Title: Mus musculus Coagulation factor IX (F9)

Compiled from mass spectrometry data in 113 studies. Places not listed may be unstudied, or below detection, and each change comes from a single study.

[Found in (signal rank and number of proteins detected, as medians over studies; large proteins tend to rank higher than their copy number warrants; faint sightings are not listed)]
- synovial fluid | no. 200 of 2000 (1 study)
- blood serum | no. 140 of 680 (4 studies, 130 to 200)
- ascites | no. 300 of 1500 (2 studies, 240 to 360)
- blood plasma | no. 210 of 630 (14 studies, middle half 170 to 260)
- blood plasma (Mus musculus with Candida albicans) | no. 320 of 450 (1 study)
- cerebrospinal fluid | no. 930 of 1900 (3 studies, 900 to 1300)
- thoracic aorta | no. 1900 of 7900 (1 study)
- spleen | no. 3000 of 8100 (7 studies, 2400 to 6000)
- liver | no. 2700 of 5700 (47 studies, middle half 2200 to 3200)
- heart | no. 2600 of 3900 (5 studies, 1600 to 4000)
- kidney | no. 3200 of 5900 (12 studies, middle half 2700 to 3600)
- brown adipose tissue | no. 3500 of 6600 (2 studies, 2100 to 4900)
- heart left ventricle | no. 3200 of 5100 (2 studies, 2700 to 3600)
- left ventricle | no. 3300 of 5100 (2 studies, 3100 to 3500)
- hepatocytes | no. 4100 of 7100 (2 studies, 3100 to 5100)
- colon | no. 4500 of 8200 (2 studies, 4200 to 4900)
- right atrium | no. 3700 of 5500 (1 study)
- left atrium | no. 3700 of 5500 (1 study)
- lung | no. 4400 of 6600 (8 studies, middle half 3800 to 5200)
- kidney glomerulus | no. 5200 of 8800 (1 study)
- stomach | no. 4900 of 7700 (1 study)
- subcutaneous adipose tissue | no. 5800 of 8700 (1 study)

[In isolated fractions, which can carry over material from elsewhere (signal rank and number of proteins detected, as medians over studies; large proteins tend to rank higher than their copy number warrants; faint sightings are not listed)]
- primary hepatocytes, culture medium | no. 420 of 2900 (1 study)
- blood serum, depleted of abundant proteins | no. 390 of 1600 (2 studies, 160 to 610)

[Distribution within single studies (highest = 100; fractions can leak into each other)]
- liver 100, kidney 92, brain 23
- spleen 100, liver 64, kidney 63, heart 48, down to large intestine 16

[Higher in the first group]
- high-fat diet vs normal chow diet — aorta arch of adult male Ldlr-/- mice — 6.2× (n=5)
- Candida albicans infection vs naive, in TCRα-deficient mice — blood plasma of TCRα-deficient mice — 2.1× (n=6)
- yeast infection (72 h) vs naive, in TCRα-knockout mice — blood plasma of 8-week-old TCRα-knockout mice — 2.1× (n=6)
- microgravity vs artificial 1 g, both during spaceflight — femoral diaphysis of C57BL/6J mice flown on the International Space Station — 8.2× (n=5)
- Barth syndrome model vs wild type, both given solvent — heart tissue of mice — 3.9× (n=3)
- ischemia/reperfusion (2 days) vs sham surgery — left ventricle of heart from 10-week-old male mice — 2× (n=2)
- 4 weeks vs 1 week of age — kidney of C57BL/6J mice — 2× (n=10)
- ischemia-reperfusion injury vs sham, both on control diet — kidney of male mice — 1.6× (n=3)
- DEN-induced tumor vs saline-treated liver — mitochondria isolated from liver of adult C3H/HeJ mice — 1.9× (n=8)
- DEN-induced tumor vs nontumor tissue of DEN-treated mice — mitochondria isolated from liver of adult C3H/HeJ mice — 2.3× (n=9)
- NPLC0393 vs no NPLC0393, both with CCl4 — liver of male C57BL/6 mice — 1.4× (n=3)
- advanced NASH (fibrotic) vs normal — liver of mice — 1.6× (n=8)
- hepatocyte Atg7 knockout with p62 S351A vs control — cytoplasmic fraction of livers from 3-month-old C57BL/6 mice — 1.7×
- C26 tumour-bearing cachexia vs PBS control, both vehicle-treated — liver of adult male CD2F1 mice — 1.6× (n=4)
- old (20 months) vs young (3 months) — right ventricle of male C57BL/6J mice — 1.8× (n=5)
- imiquimod with vehicle gel vs vehicle gel only — back skin of adult mice — quantified only in IMQ + vehicle (n=6)
- 4 weeks vs 1 week of age — spleen of C57BL/6J mice — 2.3× (n=10)
- 8 weeks vs 4 weeks of age — spleen of C57BL/6J mice — 1.6× (n=10)
- high-fat diet vs control diet — subcutaneous white adipose tissue of adult male C57BL/6 mice — 2.5× (n=6)
- high-fat diet in low responders vs control diet — subcutaneous white adipose tissue of adult male C57BL/6 mice — 2.9× (n=5)
- smooth muscle-specific LRP1 knockout vs wild type — superior mesenteric artery of 14-week-old mice — quantified only in LRP1 knockout (n=4)
- proximal tubule megalin deletion vs Cre-negative control, before cardiac arrest and CPR — 24 h urine collections from adult LRP2(fl/fl);apoE-Cre mice — 5× (n=2)

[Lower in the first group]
- pexidartinib (PLX3397) microglia depletion vs untreated control — cerebrospinal fluid of 3-month-old C57BL/6J mice — 1.7× (n=9)
- CCl4 vs olive oil control — liver of male C57BL/6 mice — 1.4× (n=3)
- hepatocyte Tsc1 knockout with RagA GTP vs wild type — livers of adult female mice after 24 h fasting — 1.3× (n=4)
- liver-specific Lonp1 knockout vs wild type — liver of mice — 1.9× (n=3)
- partial hepatectomy vs control — liver of mice — 1.6× (n=7)

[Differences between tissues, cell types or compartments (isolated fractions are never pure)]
- kidney vs brain — Mus musculus — 3.9× higher (n=2)
- liver vs brain — Mus musculus — 4.2× higher (n=2)